Proteins of the membrane fraction of mouse embryonic fibroblasts (rows 1–217 of 3703)

Primary embryonic fibroblasts from wild-type and AEP (legumain)-deficient mice were grown in stable-isotope labelling medium, mixed in equal numbers and separated into cytoplasmic, membrane and nuclear fractions with a commercial kit. The membrane fraction of such kits collects cellular membranes other than the nuclear envelope, including the endoplasmic reticulum, mitochondria and plasma membrane, together with associated cytoskeleton.

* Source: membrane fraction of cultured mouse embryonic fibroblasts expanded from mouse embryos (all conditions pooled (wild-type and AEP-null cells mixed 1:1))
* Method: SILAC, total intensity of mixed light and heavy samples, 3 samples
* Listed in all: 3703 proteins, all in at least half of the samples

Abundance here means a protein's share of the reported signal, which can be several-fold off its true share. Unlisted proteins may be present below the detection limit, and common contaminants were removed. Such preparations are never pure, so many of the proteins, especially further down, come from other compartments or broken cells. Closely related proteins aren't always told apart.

gene	protein name	share (%)	annotated in
Actg1	Actin, cytoplasmic 2	4.2	cytoplasm and cytoskeleton
Hsp90b1	Endoplasmin	2.2	endoplasmic reticulum and sarcoplasmic reticulum lumen
Ahnak	AHNAK nucleoprotein	2	
Hspa5	Endoplasmic reticulum chaperone BiP	1.9	endoplasmic reticulum and melanosome
Pdia3	Protein disulfide-isomerase A3	1.7	endoplasmic reticulum and melanosome
Myh9	Myosin-9	1.6	cytoplasm and cytoskeleton
Actn1	F-actin cross-linking protein	1.5	
Eef1a1	Elongation factor 1-alpha 1	1.2	cytoplasm and nucleus
Hspd1	60 kDa heat shock protein, mitochondrial	1.2	mitochondrion
P4hb	Protein disulfide-isomerase	1.2	endoplasmic reticulum and melanosome
Atp5f1b	ATP synthase F(1) complex catalytic subunit beta, mitochondrial	1.1	mitochondrion
Anxa2	Annexin A2	0.97	secreted and extracellular space
Msn	Moesin	0.97	cell membrane and cytoplasm
Cltc	Clathrin heavy chain 1	0.96	cytoplasmic vesicle membrane and membrane
Hspa8	Heat shock cognate 71 kDa protein	0.95	cytoplasm and melanosome
Atp5f1a	ATP synthase F(1) complex subunit alpha, mitochondrial	0.89	mitochondrion and cell membrane
Hsp90ab1	Heat shock protein HSP 90-beta	0.86	cytoplasm and melanosome
Tuba1a/Tuba3a	Tubulin alpha-1A chain	0.85	cytoplasm and cytoskeleton
Gapdh	Glyceraldehyde-3-phosphate dehydrogenase	0.82	cytoplasm and cytosol
Hspa9	Stress-70 protein, mitochondrial	0.8	mitochondrion and nucleus
Eef2	Elongation factor 2	0.79	cytoplasm and nucleus
Calr	Calreticulin	0.79	endoplasmic reticulum and cytoplasm
Flna	Filamin-A	0.76	cytoplasm and cell cortex
Flnb	Filamin-B	0.74	cytoplasm and cell cortex
Tubb4b	Tubulin beta-4B chain	0.72	cytoplasm and cytoskeleton
Eno1	Alpha-enolase	0.65	cytoplasm and cell membrane
Vcp	Transitional endoplasmic reticulum ATPase	0.63	cytoplasm and cytosol
Pkm	Pyruvate kinase PKM	0.62	cytoplasm and nucleus
Aldoa	Fructose-bisphosphate aldolase A	0.59	cytoplasm and myofibril
Iqgap1	Ras GTPase-activating-like protein IQGAP1	0.58	cell membrane and nucleus
Tln1	Talin-1	0.58	cell projection and ruffle membrane
Myof	Myoferlin	0.56	cell membrane and nucleus
Actn4	Alpha-actinin-4	0.55	nucleus and cytoplasm
Anxa1	Annexin A1	0.54	nucleus and cytoplasm
Canx	Calnexin	0.51	endoplasmic reticulum and mitochondrion
Tagln	Transgelin	0.5	cytoplasm
Rtn4	Reticulon-4	0.5	endoplasmic reticulum and cell membrane
Dync1h1	Cytoplasmic dynein 1 heavy chain 1	0.49	cytoplasm and cytoskeleton
Itgb1	Integrin beta-1	0.45	cell membrane and cell projection
Lrp1	Prolow-density lipoprotein receptor-related protein 1	0.45	cell membrane and membrane
Serpinh1	Serpin H1	0.41	endoplasmic reticulum
Vcl	Vinculin	0.41	cell membrane and cell junction
Pdia4	Protein disulfide-isomerase A4	0.4	endoplasmic reticulum and melanosome
Pdia6	Protein disulfide-isomerase A6	0.39	endoplasmic reticulum and cell membrane
Ganab	Neutral alpha-glucosidase AB	0.35	endoplasmic reticulum and Golgi
Akap12	A-kinase anchor protein 12	0.34	cytoplasm and cytoskeleton
Thbs1	Thrombospondin-1	0.33	secreted and cell surface
Eef1g	Elongation factor 1-gamma	0.32	
Mdh2	Malate dehydrogenase, mitochondrial	0.32	mitochondrion
Hyou1	Hypoxia up-regulated protein 1	0.31	endoplasmic reticulum
Gsn	Gelsolin	0.31	cytoplasm and cytoskeleton
Anxa6	Annexin	0.3	
Uggt1	UDP-glucose:glycoprotein glucosyltransferase 1	0.3	endoplasmic reticulum
Aco2	Aconitate hydratase, mitochondrial	0.28	mitochondrion
Got2	Aspartate aminotransferase, mitochondrial	0.28	mitochondrion and cell membrane
Ckap4	Cytoskeleton-associated protein 4	0.27	endoplasmic reticulum and cell membrane
Ncl	Nucleolin	0.27	nucleus and nucleolus
Slc25a4	ADP/ATP translocase 1	0.27	mitochondrion and membrane
Cct2	T-complex protein 1 subunit beta	0.27	cytoplasm
Tpm1	Tropomyosin 1, alpha	0.27	
Tubb5	Tubulin beta-5 chain	0.26	cytoplasm and cytoskeleton
Fn1	Fibronectin	0.26	secreted and extracellular space
Cct3	T-complex protein 1 subunit gamma	0.26	cytoplasm
Snd1	Staphylococcal nuclease domain-containing protein 1	0.26	cytoplasm and nucleus
Fkbp10	Peptidyl-prolyl cis-trans isomerase FKBP10	0.25	endoplasmic reticulum
Rrbp1	Ribosome-binding protein 1	0.25	endoplasmic reticulum
Cct4	T-complex protein 1 subunit delta	0.25	cytoplasm and melanosome
Hsp90aa1	Heat shock protein HSP 90-alpha	0.25	nucleus and cytoplasm
Ywhaz	14-3-3 protein zeta/delta	0.25	cytoplasm and melanosome
Aldh2	Aldehyde dehydrogenase, mitochondrial	0.24	mitochondrion
Eif4a1	Eukaryotic initiation factor 4A-I	0.24	cytoplasm and perinuclear region
Tcp1	T-complex protein 1 subunit alpha	0.24	cytoplasm and cytosol
Rpsa	Small ribosomal subunit protein uS2	0.23	cell membrane and cytoplasm
Atp2a2/Atp2a1	Sarcoplasmic/endoplasmic reticulum calcium ATPase 2	0.23	endoplasmic reticulum and sarcoplasmic reticulum membrane
Plec	Plectin	0.23	cytoplasm and cytoskeleton
Pgk1	Phosphoglycerate kinase 1	0.23	cytoplasm and cytosol
Ppia	Peptidyl-prolyl cis-trans isomerase A	0.22	cytoplasm and secreted
Copa	Coatomer subunit alpha	0.22	cytoplasm and Golgi
Cct8	T-complex protein 1 subunit theta	0.22	cytoplasm and cytoskeleton
Cfl1	Cofilin-1	0.22	nucleus and cytoplasm
Hdlbp	Vigilin	0.22	cytoplasm and nucleus
Esyt1	Extended synaptotagmin-1	0.22	endoplasmic reticulum and cell membrane
Wdr1	WD repeat-containing protein 1	0.21	cytoplasm and cytoskeleton
Cct5	T-complex protein 1 subunit epsilon	0.21	cytoplasm and cytoskeleton
Oat	Ornithine aminotransferase, mitochondrial	0.21	mitochondrion
Uba1	Ubiquitin-like modifier-activating enzyme 1	0.21	cytoplasm and mitochondrion
Slc25a3	Solute carrier family 25 member 3	0.21	mitochondrion
Ctnna1	Catenin alpha-1	0.2	cytoplasm and cytoskeleton
Dpysl3	Dihydropyrimidinase-like 3	0.2	
Ldha	L-lactate dehydrogenase A chain	0.2	cytoplasm
Tkt	Transketolase	0.2	
Cct7	T-complex protein 1 subunit eta	0.2	cytoplasm
Calu	Calumenin	0.2	endoplasmic reticulum and Golgi
Cct6a	T-complex protein 1 subunit zeta	0.2	cytoplasm
Rpn1	Dolichyl-diphosphooligosaccharide--protein glycosyltransferase subunit 1	0.19	endoplasmic reticulum
Ctsd	Cathepsin D	0.19	lysosome and melanosome
Igf2r	Cation-independent mannose-6-phosphate receptor	0.19	Golgi and endosome membrane
Anxa5	Annexin A5	0.19	
Txndc5	Thioredoxin domain-containing protein 5	0.19	endoplasmic reticulum
Glud1	Glutamate dehydrogenase 1, mitochondrial	0.19	mitochondrion and endoplasmic reticulum
Myh10	Myosin-10	0.18	cell projection and lamellipodium
Map4	Microtubule-associated protein 4	0.18	cytoplasm and cytoskeleton
P4ha1	Prolyl 4-hydroxylase subunit alpha-1	0.18	endoplasmic reticulum
Rpl4	Large ribosomal subunit protein uL4	0.18	cytoplasm
Ogdh	2-oxoglutarate dehydrogenase complex component E1	0.18	mitochondrion and nucleus
Rps27a/Ubc/Ubb/…	Ubiquitin-ribosomal protein eS31 fusion protein	0.17	cytoplasm and nucleus
Map1b	Microtubule-associated protein 1B	0.17	cytoplasm and cytoskeleton
Pck2	Phosphoenolpyruvate carboxykinase [GTP], mitochondrial	0.17	mitochondrion
Sptan1	Spectrin alpha chain, non-erythrocytic 1	0.17	cytoplasm and cytoskeleton
Lman1	Protein ERGIC-53	0.17	endoplasmic reticulum and Golgi
Ahnak2		0.17	
Rack1	Small ribosomal subunit protein RACK1	0.17	cell membrane and cytoplasm
Sdha	Succinate dehydrogenase [ubiquinone] flavoprotein subunit, mitochondrial	0.16	mitochondrion
Pabpc1	Polyadenylate-binding protein 1	0.16	cytoplasm and stress granule
Rps3	Small ribosomal subunit protein uS3	0.16	cytoplasm and nucleus
Hspa4	Heat shock 70 kDa protein 4	0.16	cytoplasm
Itga5	Integrin alpha-5	0.16	cell membrane and cell junction
Ephx1	Epoxide hydrolase 1	0.16	microsome membrane and endoplasmic reticulum
Lrpprc	Leucine-rich PPR motif-containing protein, mitochondrial	0.16	mitochondrion and nucleus
Cap1	Adenylyl cyclase-associated protein 1	0.16	cell membrane
Eif3a	Eukaryotic translation initiation factor 3 subunit A	0.15	cytoplasm and cytoskeleton
Hadha	Trifunctional enzyme subunit alpha, mitochondrial	0.15	mitochondrion
Shmt2	Serine hydroxymethyltransferase, mitochondrial	0.15	mitochondrion and cytoplasm
Cyb5r3	NADH-cytochrome b5 reductase 3	0.15	endoplasmic reticulum and mitochondrion
Eprs1	Bifunctional glutamate/proline--tRNA ligase	0.15	cytoplasm and cytosol
Gnb1	Guanine nucleotide-binding protein G(I)/G(S)/G(T) subunit beta-1	0.15	
Ctnnd1	Catenin delta-1	0.15	cell junction and adherens junction
Vat1	Synaptic vesicle membrane protein VAT-1 homolog	0.15	cytoplasm and mitochondrion
Gnai2	Guanine nucleotide-binding protein G(i) subunit alpha-2	0.15	cytoplasm and cytoskeleton
Cavin1	Caveolae-associated protein 1	0.14	membrane and caveola
Hnrnpk	Heterogeneous nuclear ribonucleoprotein K	0.14	cytoplasm and nucleus
Fscn1	Fascin	0.14	cytoplasm and cytosol
Lgals1	Galectin-1	0.14	secreted and extracellular space
Prdx1	Peroxiredoxin-1	0.14	cytoplasm
Sptbn1	Spectrin beta chain, non-erythrocytic 1	0.14	cytoplasm and cytoskeleton
Rpn2	Dolichyl-diphosphooligosaccharide--protein glycosyltransferase subunit 2	0.14	endoplasmic reticulum
Rab1a	Ras-related protein Rab-1A	0.14	Golgi and endoplasmic reticulum
Cs	Citrate synthase, mitochondrial	0.14	mitochondrion
Fkbp9	Peptidyl-prolyl cis-trans isomerase FKBP9	0.14	endoplasmic reticulum
Kpnb1	Importin subunit beta-1	0.14	cytoplasm and nucleus
Vdac1	Non-selective voltage-gated ion channel VDAC1	0.14	mitochondrion and cell membrane
Fasn	Fatty acid synthase	0.13	cytoplasm and melanosome
Rplp0	Large ribosomal subunit protein uL10	0.13	nucleus and cytoplasm
Ncam1	Neural cell adhesion molecule 1	0.13	cell membrane
Fbln2	Fibulin-2	0.13	secreted and extracellular space
Cat	Catalase	0.13	peroxisome
Atp1a1	Sodium/potassium-transporting ATPase subunit alpha-1	0.13	cell membrane and basolateral cell membrane
Ptk7	Inactive tyrosine-protein kinase 7	0.13	membrane and cell junction
Sec31a	Protein transport protein Sec31A	0.12	cytoplasm and cytoplasmic vesicle
Ywhae	14-3-3 protein epsilon	0.12	nucleus and cytoplasm
Rps4x	Small ribosomal subunit protein eS4	0.12	cytoplasm and nucleus
Copg1	Coatomer subunit gamma-1	0.12	cytoplasm and cytosol
Mrc2	C-type mannose receptor 2	0.12	membrane
Rps3a	Small ribosomal subunit protein eS1	0.12	cytoplasm and nucleus
Lrrc59	Leucine-rich repeat-containing protein 59	0.12	microsome membrane and endoplasmic reticulum
Aldh18a1	Delta-1-pyrroline-5-carboxylate synthase	0.12	mitochondrion
Pgam1	Phosphoglycerate mutase 1	0.12	
Rpl7	Large ribosomal subunit protein uL30	0.12	cytoplasm
Nedd4	E3 ubiquitin-protein ligase NEDD4	0.12	cytoplasm and nucleus
Cspg4	Chondroitin sulfate proteoglycan 4	0.12	cell membrane and apical cell membrane
Palld	Palladin	0.12	cytoplasm and cytoskeleton
Dstn	Destrin	0.12	
Gdi2	Rab GDP dissociation inhibitor beta	0.11	cytoplasm and membrane
Rpl6	Large ribosomal subunit protein eL6	0.11	cytoplasm and cytosol
Ybx1	Y-box-binding protein 1	0.11	cytoplasm and nucleus
Gls	Glutaminase kidney isoform, mitochondrial	0.11	mitochondrion and cytoplasm
Pdlim5	PDZ and LIM domain protein 5	0.11	postsynaptic density and presynapse
Lonp1	Lon protease homolog, mitochondrial	0.11	mitochondrion
Rpl3	Large ribosomal subunit protein uL3	0.11	nucleus and nucleolus
Eef1d	Elongation factor 1-delta	0.11	nucleus
Ap2b1	AP-2 complex subunit beta	0.11	cell membrane and membrane
Idh3a	Isocitrate dehydrogenase [NAD] subunit alpha, mitochondrial	0.11	mitochondrion
Ipo5	Importin-5	0.11	cytoplasm and nucleus
Actb	Actin, cytoplasmic 1	0.11	cytoplasm and cytoskeleton
Copb1	Coatomer subunit beta	0.11	cytoplasm and Golgi
Rps8	Small ribosomal subunit protein eS8	0.1	cytoplasm and membrane
Cnn2	Calponin-2	0.1	
Vars1	Valine--tRNA ligase	0.1	
Ppib	Peptidyl-prolyl cis-trans isomerase B	0.1	endoplasmic reticulum and melanosome
Copb2	Coatomer subunit beta'	0.1	cytoplasm and cytosol
Prdx4	Peroxiredoxin-4	0.1	cytoplasm and endoplasmic reticulum
Ddost	Dolichyl-diphosphooligosaccharide--protein glycosyltransferase 48 kDa subunit	0.1	endoplasmic reticulum
Col1a1	Collagen alpha-1(I) chain	0.1	secreted and extracellular space
Gm20390	Nucleoside diphosphate kinase	0.1	
Ctnnb1	Catenin beta-1	0.1	cytoplasm and nucleus
Por	NADPH--cytochrome P450 reductase	0.1	endoplasmic reticulum
Rpl7a	Large ribosomal subunit protein eL8	0.099	cytoplasm
Eif3b	Eukaryotic translation initiation factor 3 subunit B	0.098	cytoplasm and stress granule
Tagln2	Transgelin-2	0.098	
Esd	S-formylglutathione hydrolase	0.096	cytoplasm and cytoplasmic vesicle
Ywhag	14-3-3 protein gamma	0.096	cytoplasm and cytosol
P3h1	Prolyl 3-hydroxylase 1	0.096	endoplasmic reticulum and secreted
Pitrm1	Presequence protease, mitochondrial	0.096	mitochondrion
Hk1	Hexokinase-1	0.095	mitochondrion and cytoplasm
Niban2	Protein Niban 2	0.094	cytoplasm and cytosol
Esyt2	Extended synaptotagmin-2	0.093	cell membrane and endoplasmic reticulum
Pdha1	Pyruvate dehydrogenase E1 component subunit alpha, somatic form, mitochondrial	0.093	mitochondrion
Rcn3	Reticulocalbin-3	0.092	endoplasmic reticulum
Eif4g1	Eukaryotic translation initiation factor 4 gamma 1	0.091	cytoplasm and nucleus
Zyx	Zyxin	0.091	cytoplasm and cytoskeleton
Etfa	Electron transfer flavoprotein subunit alpha, mitochondrial	0.091	mitochondrion
Rab7a	Ras-related protein Rab-7a	0.09	cytoplasmic vesicle and phagosome membrane
Etfb	Electron transfer flavoprotein subunit beta	0.09	mitochondrion
Sec23a	Protein transport protein Sec23A	0.09	cytoplasmic vesicle and copii-coated vesicle membrane
Dld	Dihydrolipoyl dehydrogenase, mitochondrial	0.089	mitochondrion and nucleus
Ddx3x/D1Pas1	ATP-dependent RNA helicase DDX3X	0.089	cell membrane and nucleus
Arhgdia	Rho GDP-dissociation inhibitor 1	0.088	cytoplasm
Nnt	NAD(P) transhydrogenase, mitochondrial	0.087	mitochondrion
Oxct1	Succinyl-CoA:3-ketoacid coenzyme A transferase 1, mitochondrial	0.087	mitochondrion
Cnn3	Calponin-3	0.086	
Ap2a2	AP-2 complex subunit alpha-2	0.086	cell membrane and membrane
Prkcsh	Glucosidase 2 subunit beta	0.085	endoplasmic reticulum
Atl3	Atlastin-3	0.084	endoplasmic reticulum
Fermt2	Fermitin family homolog 2	0.084	cytoplasm and cell cortex
Npm1	Nucleophosmin	0.083	nucleus and nucleolus
Lamb1	Laminin subunit beta-1	0.083	secreted and extracellular space
Vps35	Vacuolar protein sorting-associated protein 35	0.083	cytoplasm and membrane

Endoplasmic reticulum chaperones and folding enzymes (Hsp90b1, Hspa5, Pdia3, P4hb, Calr, Canx) and mitochondrial ATP synthase subunits are prominent, reflecting the mixed organelle membranes in this fraction. Cytoskeletal and adhesion proteins (actin, Myh9, Ahnak, Tln1, Itgb1) are also abundant, as expected for membranes attached to the cortex and focal adhesions.